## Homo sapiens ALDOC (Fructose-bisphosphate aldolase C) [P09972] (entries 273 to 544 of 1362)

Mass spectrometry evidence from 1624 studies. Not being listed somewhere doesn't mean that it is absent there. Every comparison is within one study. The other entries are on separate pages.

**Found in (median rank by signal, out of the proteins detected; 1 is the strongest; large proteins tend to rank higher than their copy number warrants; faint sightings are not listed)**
CD4+CCR6+ T cells | no. 520 of 5000 (1 study)
H441 cells | no. 640 of 7600 (3 studies, 580 to 730)
Ewing sarcoma cells | no. 630 of 7300 (1 study)
diffuse intrinsic pontine glioma cells | no. 460 of 3800 (1 study)
telencephalic organoids | no. 570 of 5900 (1 study)
thyroid | no. 330 of 1900 (2 studies, 150 to 500)
H1975 cells | no. 410 of 3000 (1 study)
U251 cells | no. 570 of 5700 (2 studies, 180 to 960)
OVCAR-3 cells | no. 640 of 7300 (3 studies, 340 to 3200)
Huh7 cells (Homo sapiens with Zika virus) | no. 320 of 1800 (1 study)
keratinocytes | no. 480 of 4100 (6 studies, 170 to 1700)
3D intestinal model (Homo sapiens with Entamoeba histolytica) | no. 260 of 1200 (1 study)
K562 cells | no. 580 of 5900 (23 studies, middle half 440 to 1100)
KM12C cells | no. 620 of 6800 (1 study)
HFF-1 cells (Homo sapiens with Monkeypox virus) | no. 420 of 3000 (1 study)
prostate | no. 380 of 2500 (4 studies, 140 to 1600)
THP-1 cells (Homo sapiens with Mycobacterium marinum) | no. 420 of 3100 (1 study)
143B cells | no. 510 of 4500 (1 study)
follicular fluid | no. 240 of 980 (1 study)
Huh7 cells (Homo sapiens with Poliovirus) | no. 320 of 1800 (1 study)
SET-2 cells | no. 600 of 5900 (1 study)
tumor | no. 620 of 6200 (1 study)
placenta | no. 350 of 2100 (2 studies, 340 to 370)
HMy2.C1R cells | no. 690 of 7700 (1 study)
colon submucosa/wall | no. 430 of 3000 (1 study)
sonicate fluid | no. 340 of 1900 (2 studies, 180 to 500)
OMM2.3 cells | no. 450 of 3300 (1 study)
lung tumor | no. 540 of 4700 (5 studies, 210 to 840)
Huh1 cells | no. 610 of 5900 (2 studies, 540 to 680)
sperm | no. 400 of 2600 (9 studies, middle half 260 to 840)
A1847 cells | no. 530 of 4400 (1 study)
luminal progenitor cells | no. 610 of 5800 (1 study)
meibomian gland carcinoma cells | no. 490 of 3800 (1 study)
NCI-H1975 cells | no. 600 of 5500 (2 studies, 160 to 1000)
CHLA-266 cells | no. 420 of 2700 (1 study)
HK-2 cells | no. 550 of 4600 (2 studies, 490 to 610)
microglia | no. 690 of 7200 (1 study)
prostate cancer cells | no. 680 of 7100 (3 studies, 130 to 3200)
bronchoalveolar lavage fluid | no. 360 of 2000 (3 studies, 250 to 1700)
NP/inner annulus fibrosus | no. 260 of 990 (1 study)
Caco-2 cells (Homo sapiens with Severe acute respiratory syndrome coronavirus 2) | no. 580 of 5100 (4 studies, 440 to 2200)
A549 cells (Homo sapiens with Influenza B virus) | no. 590 of 5300 (1 study)
LNCaP cells | no. 570 of 5000 (8 studies, middle half 390 to 810)
HUVEC | no. 660 of 6500 (5 studies, 430 to 2600)
gingival crevicular fluid | no. 240 of 880 (1 study)
THP-1 macrophages | no. 460 of 3200 (11 studies, middle half 240 to 940)
myoblasts | no. 480 of 3400 (1 study)
dorsal subventricular zone | no. 230 of 770 (1 study)
pancreatic cancer cells | no. 650 of 6300 (3 studies, 390 to 1800)
H4 cells | no. 590 of 5100 (1 study)
low-density neutrophils | no. 470 of 3200 (1 study)
coronary artery | no. 240 of 880 (1 study)
Huh7 cells | no. 690 of 6900 (13 studies, middle half 480 to 1600)
ileal surface epithelium | no. 270 of 1100 (1 study)
ChiPS4 cells | no. 520 of 3900 (1 study)
cardiac fibroblasts | no. 470 of 3200 (2 studies, 300 to 640)
induced pluripotent stem cells | no. 700 of 7000 (20 studies, middle half 560 to 830)
inner annulus fibrosus | no. 260 of 970 (1 study)
AML blasts | no. 650 of 5800 (2 studies, 620 to 670)
NBL-S cells | no. 530 of 3900 (1 study)
OCI-Ly1 cells | no. 760 of 7900 (1 study)
cerebrospinal fluid | no. 230 of 740 (28 studies, middle half 200 to 300)
spleen | no. 490 of 3200 (1 study)
HBEC3-KT cells | no. 600 of 4600 (1 study)
gastric cancer cell lines | no. 760 of 7500 (1 study)
OV81.2 cells | no. 750 of 7200 (1 study)
U-87 MG cells | no. 760 of 7400 (3 studies, 410 to 2100)
aortic valve | no. 550 of 3800 (1 study)
myoblasts (Homo sapiens with Zika virus) | no. 510 of 3300 (1 study)
dermal fibroblasts | no. 650 of 5300 (10 studies, middle half 360 to 1400)
SeAx cells | no. 520 of 3500 (1 study)
CD8+ T cell clones | no. 470 of 2800 (1 study)
dental pulp stem cells | no. 590 of 4400 (1 study)
myotubes | no. 540 of 3700 (2 studies, 260 to 820)
iPSC-derived macrophages | no. 600 of 4500 (4 studies, 150 to 860)
SK-MEL-239 cells | no. 620 of 4700 (1 study)
ileum | no. 540 of 3500 (1 study)
22Rv1 cells | no. 660 of 5100 (9 studies, middle half 420 to 880)
Panc 10.05 cells | no. 680 of 5500 (1 study)
LNCaP AI cells | no. 760 of 6700 (1 study)
SaOS-2 cells | no. 770 of 7000 (1 study)
HCT116 cells | no. 660 of 5100 (34 studies, middle half 400 to 1000)
dental pulp | no. 270 of 870 (1 study)
SH-SY5Y cells | no. 780 of 7100 (14 studies, middle half 550 to 1300)
ES-2 cells | no. 640 of 4800 (1 study)
HT-1080 cells | no. 660 of 5000 (5 studies, 69 to 2500)
iPSC-derived cardiomyocyte differentiation culture | no. 610 of 4400 (1 study)
liver spheroids | no. 720 of 5900 (1 study)
H9 embryonic stem cells | no. 630 of 4600 (1 study)
adrenal medulla | no. 460 of 2400 (1 study)
SK-N-BE(2) cells | no. 760 of 6600 (2 studies, 700 to 820)
ARPE-19 cells | no. 760 of 6600 (2 studies, 740 to 780)
CD4+ CAR-T cells | no. 670 of 5100 (1 study)
OKF6/TERT1 cells | no. 600 of 4100 (1 study)
sweat | no. 290 of 920 (2 studies, 280 to 290)
OE19 cells | no. 540 of 3200 (1 study)
craniopharyngioma | no. 570 of 3600 (1 study)
urothelial tumor cells | no. 580 of 3700 (1 study)
MIA PaCa-2 cells | no. 720 of 5600 (10 studies, middle half 560 to 1700)
DLD-1 cells | no. 650 of 4600 (7 studies, 270 to 1600)
NCI-H292 cells | no. 430 of 2000 (1 study)
breast | no. 460 of 2300 (6 studies, 160 to 800)
intermediate monocytes | no. 620 of 4100 (1 study)
skin fibroblasts | no. 620 of 4100 (9 studies, middle half 470 to 760)
DU145 cells | no. 760 of 6200 (2 studies, 370 to 1200)
JHOC-5 cells | no. 700 of 5100 (1 study)
bile | no. 440 of 2000 (2 studies, 37 to 840)
iPSC-derived dopaminergic neurons | no. 910 of 8800 (1 study)
adrenal gland | no. 780 of 6300 (3 studies, 500 to 1600)
THP-1 cells | no. 660 of 4400 (19 studies, middle half 380 to 800)
pancreatic tumor stroma | no. 430 of 1900 (1 study)
mammary xenograft tumor (Homo sapiens with Mus musculus) | no. 890 of 8100 (1 study)
colorectal cancer organoids | no. 670 of 4600 (4 studies, 350 to 1300)
QH cells | no. 590 of 3500 (1 study)
cultured cancer cells | no. 900 of 8300 (1 study)
SK-BR-3 cells | no. 740 of 5600 (3 studies, 140 to 800)
iPSC-derived neuronal cells | no. 870 of 7600 (1 study)
T24 cells | no. 540 of 3000 (3 studies, 290 to 750)
red blood cells | no. 220 of 470 (4 studies, 150 to 270)
pancreatic stroma | no. 450 of 2000 (1 study)
liver metastasis | no. 840 of 7000 (1 study)
ovarian tumor | no. 860 of 7300 (3 studies, 360 to 990)
iPSC-derived neurons | no. 830 of 6800 (6 studies, 330 to 2600)
Jurkat cells | no. 780 of 5900 (18 studies, middle half 430 to 1000)
NCI-H929 cells | no. 940 of 8500 (1 study)
double-positive cells | no. 780 of 5800 (1 study)
Huh7 cells (Homo sapiens with Dengue virus) | no. 440 of 1800 (1 study)
NB4 cells | no. 720 of 4900 (2 studies, 650 to 790)
infrarenal aorta | no. 500 of 2300 (1 study)
blood | no. 480 of 2200 (2 studies, 130 to 830)
3D intestinal model | no. 340 of 1100 (1 study)
skin | no. 450 of 1900 (14 studies, middle half 350 to 840)
neurons | no. 780 of 5800 (1 study)
induced neurons | no. 790 of 5900 (5 studies, 190 to 2700)
chronic lymphocytic leukemia cells | no. 640 of 3800 (3 studies, 450 to 970)
nucleus pulposus | no. 300 of 830 (1 study)
RKO cells | no. 750 of 5200 (9 studies, middle half 740 to 1900)
PC-3 cells | no. 790 of 5800 (10 studies, middle half 330 to 1300)
C3A cells | no. 620 of 3400 (1 study)
NCI-H23 cells | no. 820 of 6100 (2 studies, 350 to 1300)
bone marrow mesenchymal stem cells | no. 670 of 4000 (3 studies, 420 to 3400)
A549-ACE2 cells (Homo sapiens with Severe acute respiratory syndrome coronavirus 2) | no. 800 of 5700 (3 studies, 380 to 3600)
blood neutrophils | no. 590 of 3100 (9 studies, middle half 380 to 630)
SNU-475 cells | no. 340 of 1000 (1 study)
leukocytes | no. 320 of 880 (1 study)
uterine fluid | no. 520 of 2400 (1 study)
AC16 cells | no. 860 of 6500 (2 studies, 480 to 1200)
CD34+ bone marrow cells | no. 690 of 4100 (1 study)
OCI cells | no. 580 of 2900 (1 study)
NCM460 cells | no. 400 of 1300 (1 study)
SW480 cells | no. 870 of 6500 (9 studies, middle half 660 to 3200)
MD55A3 cells | no. 950 of 7700 (1 study)
HaCaT cells | no. 680 of 3900 (7 studies, 88 to 1100)
MCF10A cells | no. 640 of 3400 (11 studies, middle half 330 to 1100)
lung | no. 630 of 3400 (9 studies, middle half 560 to 790)
mammary gland | no. 340 of 950 (1 study)
saliva (microbial community with Homo sapiens) | no. 370 of 1100 (1 study)
pancreatic cancer cell lines | no. 650 of 3500 (1 study)
HL-60 cells | no. 800 of 5400 (5 studies, 190 to 1600)
pancreatic tumor epithelium | no. 620 of 3200 (1 study)
pancreatic neuroendocrine neoplasm | no. 920 of 7000 (1 study)
A549-ACE2 cells | no. 830 of 5700 (3 studies, 280 to 3900)
bone marrow | no. 690 of 3800 (2 studies, 220 to 1200)
AsPC-1 cells | no. 700 of 4000 (3 studies, 260 to 1700)
Merkel cell carcinoma xenograft tumor (Homo sapiens with Mus musculus) | no. 1100 of 11000 (1 study)
iPSC-derived astrocytes | no. 920 of 6800 (4 studies, 470 to 2900)
peripheral blood mononuclear cells | no. 860 of 5900 (5 studies, 670 to 1100)
HPNE cells | no. 780 of 4900 (1 study)
WaGa cells (Homo sapiens with Merkel cell polyomavirus) | no. 720 of 4200 (1 study)
semen | no. 400 of 1300 (2 studies, 280 to 520)
pancreatic β-like cell spheroids | no. 540 of 2400 (1 study)
glomerulus | no. 480 of 1800 (4 studies, 350 to 2200)
BT-549 cells | no. 860 of 5900 (4 studies, 500 to 2200)
kidney organoids | no. 700 of 3800 (2 studies, 310 to 1100)
melanoma | no. 960 of 7300 (3 studies, 390 to 1200)
HEK293T cells (Homo sapiens with Human immunodeficiency virus 2) | no. 320 of 810 (1 study)
TT cells | no. 1000 of 8100 (1 study)
LX-2 cells | no. 960 of 7300 (2 studies, 960 to 970)
AML cells | no. 860 of 5800 (4 studies, 180 to 2200)
fibroblastic foci | no. 590 of 2700 (1 study)
HepG2 cells | no. 870 of 5800 (21 studies, middle half 280 to 1700)
dermis | no. 540 of 2300 (3 studies, 230 to 950)
iPS cells | no. 660 of 3400 (5 studies, 180 to 1000)
ocular surface | no. 460 of 1600 (1 study)
SK-N-BE(2)-C cells | no. 800 of 4700 (1 study)
SCC61 cells | no. 670 of 3300 (1 study)
HPAF-II cells | no. 720 of 3800 (2 studies, 270 to 1200)
hepatocytes | no. 700 of 3500 (7 studies, 480 to 1200)
kidney cortex | no. 660 of 3100 (3 studies, 610 to 2100)
synovial fluid | no. 260 of 490 (1 study)
striatum | no. 340 of 840 (1 study)
embryonic stem cells | no. 1000 of 7100 (6 studies, 800 to 2100)
B-ALL cells | no. 510 of 1800 (1 study)
AC16 cells (Homo sapiens with Severe acute respiratory syndrome coronavirus 2) | no. 790 of 4400 (1 study)
BEAS-2B cells | no. 600 of 2500 (3 studies, 110 to 3700)
Ishikawa cells | no. 880 of 5400 (2 studies, 69 to 1700)
umbilical vein endothelial cells | no. 900 of 5600 (4 studies, 290 to 2300)
EGI-1 cells | no. 920 of 5800 (1 study)
KM12SM cells | no. 980 of 6700 (1 study)
NLF cells | no. 720 of 3600 (1 study)
jejunal mucosa | no. 970 of 6400 (1 study)
white blood cells | no. 560 of 2100 (2 studies, 110 to 1000)
iPSC-derived skeletal muscle cells | no. 410 of 1200 (1 study)
SKOV3-IP1 cells | no. 960 of 6300 (1 study)
T47D cells | no. 800 of 4300 (8 studies, middle half 430 to 1200)
BE(2)-C cells | no. 900 of 5400 (2 studies, 390 to 1400)
tumor-associated macrophages | no. 840 of 4700 (2 studies, 380 to 1300)
neural stem cell spheroids | no. 630 of 2600 (1 study)
mammary epithelial and breast cancer cell lines | no. 810 of 4300 (1 study)
OCI-AML3 cells | no. 810 of 4300 (3 studies, 68 to 990)
RS4;11 cells | no. 940 of 5800 (1 study)
2102Ep cells | no. 700 of 3200 (1 study)
Huh7 cells (Homo sapiens with SARS coronavirus) | no. 1000 of 6500 (1 study)
urothelial tumoroids | no. 770 of 3800 (1 study)
HMEC-1 cells | no. 720 of 3300 (1 study)
MO3.13 cells | no. 530 of 1800 (4 studies, 38 to 1300)
H4 neuroglioma cells | no. 740 of 3500 (1 study)
bile duct | no. 660 of 2800 (2 studies, 350 to 970)
tear fluid | no. 650 of 2700 (6 studies, 190 to 1400)
mesenchymal stem cells | no. 1000 of 6900 (2 studies, 860 to 1200)
MM.1S cells | no. 950 of 5600 (8 studies, middle half 610 to 1600)
testicular peritubular cells | no. 650 of 2600 (2 studies, 390 to 910)
breast tumor | no. 810 of 3900 (6 studies, 140 to 2300)
A431 cells | no. 1000 of 6200 (4 studies, 460 to 2300)
primary hepatocytes | no. 910 of 4900 (3 studies, 460 to 1100)
exocrine pancreas parenchyma | no. 650 of 2500 (1 study)
skeletal muscle myotubes | no. 760 of 3400 (2 studies, 32 to 1500)
kidney tubulointerstitium | no. 1100 of 6800 (1 study)
neural progenitor cells | no. 1100 of 6500 (4 studies, 540 to 2600)
HEK293 cells | no. 990 of 5700 (46 studies, middle half 620 to 1700)
liver | no. 900 of 4700 (19 studies, middle half 620 to 1000)
jejunal enterocytes | no. 1000 of 6200 (1 study)
synovial fibroblasts | no. 840 of 4100 (2 studies, 740 to 940)
pancreatic stellate cells | no. 670 of 2600 (2 studies, 38 to 1300)
3D bone model | no. 760 of 3300 (1 study)
lateral ganglionic eminence | no. 370 of 770 (1 study)
testis | no. 820 of 3900 (2 studies, 800 to 840)
MDA-MB-436 cells | no. 540 of 1600 (1 study)
pheochromocytoma cells | no. 800 of 3600 (1 study)
DKFZ-BT40 cells | no. 1000 of 5600 (1 study)
articular cartilage | no. 330 of 630 (3 studies, 180 to 620)
Calu-3 cells (Homo sapiens with Severe acute respiratory syndrome coronavirus 2) | no. 1100 of 7400 (4 studies, 130 to 3800)
SQ20B cells | no. 760 of 3200 (1 study)
Huh-7 Lunet cells | no. 700 of 2700 (1 study)
thoracic aorta | no. 1100 of 6800 (1 study)
colon cancer cells | no. 1100 of 6100 (1 study)
pluripotent stem cells | no. 1000 of 5600 (1 study)
naive B cells | no. 770 of 3300 (2 studies, 690 to 860)
ReN-derived astrocytes | no. 650 of 2300 (1 study)
NCH82 cells | no. 690 of 2600 (1 study)
menstrual blood-derived mesenchymal stem cells | no. 480 of 1300 (1 study)
HaCaT cells (Homo sapiens with Human alphaherpesvirus 1) | no. 1000 of 5800 (1 study)
medial ganglionic eminence | no. 380 of 760 (1 study)
monocytes (Homo sapiens with Zika virus) | no. 730 of 2800 (1 study)
ovarian carcinoma | no. 910 of 4400 (1 study)
SK-N-BE(2) cells (Homo sapiens with Human alphaherpesvirus 3) | no. 1000 of 5600 (1 study)
LPS141 cells | no. 1100 of 6600 (1 study)
pancreas | no. 1100 of 6300 (2 studies, 940 to 1300)
urothelial cells | no. 1200 of 7500 (1 study)
gastric tumor tissue immune cells | no. 560 of 1600 (1 study)
HCC38 cells | no. 430 of 960 (1 study)
Ewing sarcoma xenograft tumors (Homo sapiens with Mus musculus) | no. 1000 of 5600 (1 study)
air-liquid interface bronchial epithelial cultures (Homo sapiens with Rhinovirus C) | no. 610 of 1900 (1 study)
SW1710 cells | no. 700 of 2500 (1 study)
esophagus | no. 730 of 2800 (6 studies, 200 to 3200)
carotid atherosclerotic plaque | no. 770 of 3000 (2 studies, 380 to 1200)
intracellular in epithelial cells (Pseudomonas aeruginosa with Homo sapiens) | no. 910 of 4200 (1 study)
pancreatic tumor | no. 1000 of 5100 (4 studies, 480 to 1500)
U937 cells | no. 1000 of 5400 (6 studies, 190 to 1900)
thrombus | no. 590 of 1800 (2 studies, 240 to 940)
lens capsule | no. 370 of 700 (2 studies, 340 to 400)
PLB-985 cells | no. 1100 of 5900 (1 study)